Title: Calcitonin gene-related peptide 2 (Calcb) in Rattus norvegicus

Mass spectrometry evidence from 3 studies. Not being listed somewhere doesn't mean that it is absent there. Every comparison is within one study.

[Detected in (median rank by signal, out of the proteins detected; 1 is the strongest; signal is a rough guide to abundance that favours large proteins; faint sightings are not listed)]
• bronchoalveolar lavage fluid — #520 of 1100 (1 study)
• spinal cord — #4700 of 7100 (1 study)

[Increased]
• lung tissue of rats; 3 h after oleic acid vs before treatment: 14× (n=3)